## Probable cytochrome P450 28d1 (Cyp28d1) in Drosophila melanogaster [Q9VMT5]

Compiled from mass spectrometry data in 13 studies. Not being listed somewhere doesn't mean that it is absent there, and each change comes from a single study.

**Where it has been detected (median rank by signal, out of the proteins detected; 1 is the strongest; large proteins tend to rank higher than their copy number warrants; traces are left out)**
  head: no. 660 of 4600 (4 studies, 350 to 840)
  prepupa: no. 1300 of 6900 (1 study)
  midgut: no. 800 of 1900 (2 studies, 350 to 1200)
  larva: no. 1500 of 5100 (2 studies, 300 to 2700)
  whole body: no. 1400 of 3100 (3 studies, 980 to 1400)
  flight muscle: no. 1200 of 2200 (1 study)

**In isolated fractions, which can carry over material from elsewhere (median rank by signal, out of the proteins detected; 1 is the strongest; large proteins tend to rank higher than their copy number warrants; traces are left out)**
  S2 cells, lipid droplets: no. 540 of 4100 (1 study)

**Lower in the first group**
  Lsp2 knockdown vs control, in Drosophila melanogaster prepupae: 1.6-fold (n=6)

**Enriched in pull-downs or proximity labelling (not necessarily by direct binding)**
  Golgi Mgat2-TurboID vs cytosolic V5-TurboID labeling, in NeutrAvidin pull-downs of biotinylated proteins from fat body of Drosophila melanogaster larvae 0 h after wing imaginal disc ablation: 3.8-fold (n=3)
  ER BirA*G3-ER vs cytosolic V5-TurboID labeling, in NeutrAvidin pull-downs of biotinylated proteins from fat body of Drosophila melanogaster larvae 0 h after wing imaginal disc ablation: 4.2-fold (n=3)